Hnrnph3 (Heterogeneous nuclear ribonucleoprotein H3), Rattus norvegicus

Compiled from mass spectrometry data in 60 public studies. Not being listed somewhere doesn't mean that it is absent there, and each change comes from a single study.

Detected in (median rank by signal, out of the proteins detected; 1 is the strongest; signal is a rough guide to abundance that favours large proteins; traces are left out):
  heart primordium | no. 950 of 7200 (1 study)
  ependymal cells | no. 410 of 1100 (1 study)
  testis | no. 980 of 4400 (2 studies, 440 to 1500)
  cortical neurons | no. 1100 of 4700 (1 study)
  INS-1 cells | no. 1200 of 5000 (1 study)
  primitive heart tube | no. 1400 of 7100 (1 study)
  glomerulus | no. 1400 of 6200 (1 study)
  trigeminal ganglion | no. 1200 of 4800 (1 study)
  spinal cord | no. 1500 of 6700 (2 studies, 700 to 2200)
  cerebellum molecular layer | no. 1300 of 5100 (1 study)
  cerebral cortex | no. 1200 of 3900 (1 study)
  skeletal muscle | no. 1200 of 3400 (1 study)
  R28 cells | no. 1300 of 4200 (1 study)
  INS-1E cells | no. 1600 of 6300 (2 studies, 900 to 2300)
  kidney tubules | no. 1600 of 5900 (1 study)
  oligodendrocyte precursor cells | no. 1200 of 3400 (1 study)
  thymus | no. 1300 of 3800 (1 study)
  cerebellar white matter | no. 1500 of 4900 (1 study)
  kidney | no. 1900 of 7300 (3 studies, 1300 to 2400)
  ovary | no. 1100 of 2400 (1 study)
  bone marrow mesenchymal stromal cells | no. 2100 of 7300 (1 study)
  medial amygdala | no. 1800 of 4500 (1 study)
  atrial cardiomyocytes | no. 1900 of 4400 (1 study)
  brain | no. 1700 of 3600 (4 studies, 1500 to 2000)
  astrocytes | no. 1800 of 3700 (1 study)
  visual cortex | no. 1300 of 1900 (1 study)
  lung | no. 2600 of 7600 (2 studies, 880 to 4300)
  neurointermediate lobe of pituitary | no. 2600 of 7400 (2 studies, 2200 to 3100)
  nucleus accumbens | no. 2400 of 5900 (2 studies, 2200 to 2500)
  spermatocytes | no. 2100 of 4300 (1 study)
  cardiomyocytes | no. 2200 of 4700 (2 studies, 1500 to 2900)
  spermatids | no. 2100 of 4200 (1 study)
  hippocampus | no. 2300 of 4800 (7 studies, 930 to 3300)
  right atrium | no. 2500 of 5700 (1 study)
  PC12 cells | no. 2100 of 3600 (1 study)
  heart | no. 2400 of 4600 (5 studies, 1500 to 3400)
  left atrium | no. 2600 of 5600 (1 study)
  heart left ventricle | no. 2000 of 3300 (1 study)
  prostate | no. 2200 of 3900 (1 study)
  NR8383 cells | no. 2800 of 6000 (1 study)
  frontal cortex | no. 2800 of 5800 (2 studies, 2400 to 3200)
  left ventricle | no. 2700 of 5400 (1 study)
  right ventricle | no. 2700 of 5300 (1 study)
  Sertoli cells | no. 2500 of 4400 (1 study)
  liver | no. 2600 of 4200 (4 studies, 2300 to 3100)
  medial prefrontal cortex | no. 2800 of 4500 (1 study)
  submandibular gland | no. 3000 of 4700 (1 study)
  cultured neuronal cells | no. 3900 of 6300 (1 study)

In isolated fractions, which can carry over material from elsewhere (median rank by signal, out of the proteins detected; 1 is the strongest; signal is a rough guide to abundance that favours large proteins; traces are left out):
  forebrain, nucleus | no. 85 of 850 (1 study)
  INS-1E cells, nucleus | no. 890 of 9300 (1 study)

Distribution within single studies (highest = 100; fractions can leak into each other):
  testis 100, lung 44, kidney 32, skeletal muscle 29
  fractions of INS-1E cells: nucleus 100, whole 19, membranes 8, cytoplasm 4

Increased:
  3 days of differentiation vs undifferentiated myoblasts — membrane-enriched fraction of rat L6 myoblast cell line differentiated into myotubes — 1.4-fold (n=3)
  7-day myotubes vs undifferentiated myoblasts — membrane-enriched fraction of rat L6 myoblast cell line differentiated into myotubes — 1.6-fold (n=3)

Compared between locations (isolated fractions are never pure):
  defect callus with scaffold vs contralateral bone, diabetic rats, 21 days — femoral bone tissue of rats — 1.3-fold higher (n=4)
  cytoplasm vs total lysate — Rattus norvegicus INS-1E cells — 8.9-fold lower (n=3)
  membrane fraction vs total lysate — Rattus norvegicus INS-1E cells — 2.7-fold lower (n=3)
  nucleus vs total lysate — Rattus norvegicus INS-1E cells — 4.9-fold higher (n=3)
  testis vs kidney — Rattus norvegicus — 3.2-fold higher (n=4)
  testis vs liver — Rattus norvegicus — 2.6-fold higher (n=3)